**Cyp2d10 – Cytochrome P450 2D10 in Mus musculus**

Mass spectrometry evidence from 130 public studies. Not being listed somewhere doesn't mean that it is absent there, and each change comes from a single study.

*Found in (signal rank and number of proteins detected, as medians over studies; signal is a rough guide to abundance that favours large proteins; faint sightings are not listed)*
  hepatocytes | #170 of 3600 (6 studies, 71 to 570)
  liver | #210 of 4500 (94 studies, middle half 130 to 400)
  primary hepatocytes | #280 of 4900 (2 studies, 280 to 290)
  liver-recruited macrophages | #1500 of 4600 (1 study)
  frontal cortex | #1700 of 4200 (1 study)
  distal colon | #2900 of 6000 (1 study)
  colon epithelium (Mus musculus with Citrobacter rodentium) | #3100 of 6300 (1 study)
  colon epithelial cells | #3400 of 6800 (3 studies, 1800 to 3500)
  liver sinusoidal endothelial cells | #3400 of 6500 (1 study)
  gastric epithelial cells | #3000 of 4400 (1 study)
  heart | #3100 of 4500 (1 study)
  colon | #4600 of 8800 (1 study)
  intestinal epithelial cells | #4200 of 7300 (1 study)
  subcutaneous adipose tissue | #5000 of 8700 (1 study)
  visceral adipose tissue | #5700 of 8700 (1 study)

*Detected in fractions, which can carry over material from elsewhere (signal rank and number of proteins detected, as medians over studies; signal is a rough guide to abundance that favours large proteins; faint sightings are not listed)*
  liver, extracellular vesicles | #62 of 1400 (1 study)
  liver, cytoplasm | #190 of 6600 (1 study)
  liver, membranes | #180 of 3500 (1 study)
  liver, ribosomes | #54 of 280 (1 study)
  liver, nuclear extract | #300 of 6500 (1 study)
  liver, mitochondria | #240 of 1600 (7 studies, 40 to 400)
  liver, extracellular matrix | #420 of 2800 (1 study)
  primary hepatocytes, insoluble fraction | #550 of 2200 (1 study)
  liver, nucleus | #660 of 2800 (1 study)
  primary hepatocytes, culture medium | #710 of 2900 (1 study)
  liver, post-nuclear supernatant | #840 of 3800 (1 study)
  lung, nuclear extract | #1400 of 7400 (1 study)

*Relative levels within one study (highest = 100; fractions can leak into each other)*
  liver 100, brain 6, kidney 5
  liver 100, brain 12, kidney 9
  liver 100

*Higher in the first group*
  C. rodentium-attached vs non-attached cells, wild-type infection at 6 dpi [EpCAM+ colonic epithelial cells sorted from distal colon of C57BL/6 mice]: 2.1-fold (n=3)
  NPLC0393 vs no NPLC0393, both with CCl4 [liver of male C57BL/6 mice]: 1.9-fold (n=3)
  4 weeks vs 1 week of age [liver of C57BL/6J mice]: 1.8-fold (n=10)
  lanifibranor (30 mg/kg, 21 days) vs vehicle [liver of female Lal-/- (lysosomal acid lipase-deficient) mice]: 2.7-fold (n=4)
  hepatocyte-specific Atg7 knockout vs control [cytoplasmic fraction of livers from 3-month-old C57BL/6 mice]: 1.6-fold
  hepatocyte Atg7 knockout with p62 S351A vs control [cytoplasmic fraction of livers from 3-month-old C57BL/6 mice]: 1.7-fold
  hepatocyte Atg7 knockout with p62 T352A vs control [cytoplasmic fraction of livers from 3-month-old C57BL/6 mice]: 1.6-fold

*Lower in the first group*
  wild-type C. rodentium-attached cells (6 dpi) vs uninfected [EpCAM+ colonic epithelial cells sorted from distal colon of C57BL/6 mice]: 1.6-fold (n=3)
  CRM12 C. rodentium-attached cells (6 dpi) vs uninfected [EpCAM+ colonic epithelial cells sorted from distal colon of C57BL/6 mice]: 1.4-fold (n=3)
  wild-type Citrobacter rodentium infection vs uninfected [intestinal epithelial cells isolated from the colon of mice]: 2.1-fold (n=2)
  DEN-induced tumor vs saline-treated liver [mitochondria isolated from liver of adult C3H/HeJ mice]: 2.3-fold (n=8)
  Apc/Smad4 intestinal cancer cachexia vs wild-type littermates, females [liver of C57BL/6N-background mice]: 1.4-fold (n=2)
  Apc/Smad4 intestinal cancer cachexia vs wild-type littermates, males [liver of C57BL/6N-background mice]: 1.4-fold (n=2)
  SEKI melanoma xenograft cachexia vs tumour-free controls, females [liver of BALB/c nude mice]: 1.4-fold (n=2)
  SEKI melanoma xenograft cachexia vs tumour-free controls, males [liver of BALB/c nude mice]: 1.5-fold (n=2)
  CCl4 vs olive oil control [liver of male C57BL/6 mice]: 1.8-fold (n=3)
  MYC-driven hepatocellular carcinoma (MYC on) vs normal liver (MYC off) [liver of LAP-tTA/tetO-MYC mice]: 5.7-fold (n=9)
  NRF1 knockout vs control [liver of adult C57BL/6 mice]: 1.6-fold (n=12)
  hepatocyte Tsc1 knockout vs wild type [livers of adult female mice after 24 h fasting]: 1.4-fold (n=4)
  hepatocyte Tsc1 knockout with RagA GTP vs wild type [livers of adult female mice after 24 h fasting]: 1.7-fold (n=4)
  liver-specific Lonp1 knockout vs wild type [liver of mice]: 3.2-fold (n=3)
  C26 tumour-bearing cachexia vs PBS control, both vehicle-treated [liver of adult male CD2F1 mice]: 1.8-fold (n=4)

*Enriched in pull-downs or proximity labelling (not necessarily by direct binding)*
  probe 3ga-labelled enrichment vs no-probe control [streptavidin enrichments from pieces of mouse liver incubated with clickable probes]: 3.2-fold (n=6)
  probe 3ha-labelled enrichment vs no-probe control [streptavidin enrichments from pieces of mouse liver incubated with clickable probes]: 2.5-fold (n=6)

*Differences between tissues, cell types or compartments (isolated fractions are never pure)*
  kidney vs liver [Mus musculus ribosomes]: quantified only in Liver (n=4)
  kidney vs liver, ZT4 [Mus musculus nuclear extract]: 31-fold lower (n=3)
  kidney vs liver, ZT7 [Mus musculus nuclear extract]: 13-fold lower (n=3)
  kidney vs liver, ZT10 [Mus musculus nuclear extract]: 100-fold lower (n=3)
  lobule layer 8 vs lobule layer 1 [hepatocytes sorted by CD73 and E-cadherin from mouse liver]: 1.8-fold lower (n=5)
  liver vs kidney [Mus musculus]: 1.8-fold higher (n=4)
  liver vs brain [Mus musculus]: 16-fold higher (n=2)
  pericentric heterochromatin vs whole nuclei, liver [Mus musculus liver]: 34-fold lower (n=3)
  liver vs brain [Mus musculus]: 8.6-fold higher (n=2)
  lung vs liver, ZT10 [Mus musculus nuclear extract]: quantified only in Liver ZT10 (n=3)